Title: Vitis vinifera Peptidyl-prolyl cis-trans isomerase (VIT_06s0004g06610)

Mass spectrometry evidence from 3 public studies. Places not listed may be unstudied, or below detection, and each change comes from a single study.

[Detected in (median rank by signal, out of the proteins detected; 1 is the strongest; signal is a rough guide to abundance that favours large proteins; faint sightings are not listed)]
leaf petiole (Vitis vinifera with Grapevine red blotch virus) [rank 150 of 4000 (1 study)]
leaf petiole [rank 160 of 3900 (1 study)]
berry skin (Vitis vinifera with Vitis labrusca) [rank 190 of 820 (1 study)]
berry skin (Vitis vinifera with Vitis berlandieri with Vitis riparia) [rank 220 of 1000 (1 study)]
berry skin [rank 230 of 1000 (1 study)]
berry mesocarp [rank 290 of 1400 (1 study)]
leaf (Vitis vinifera with Grapevine red blotch virus) [rank 670 of 3000 (1 study)]
leaf [rank 680 of 2900 (1 study)]
young leaf [rank 630 of 2400 (1 study)]
young leaf (Vitis vinifera with Grapevine red blotch virus) [rank 630 of 2400 (1 study)]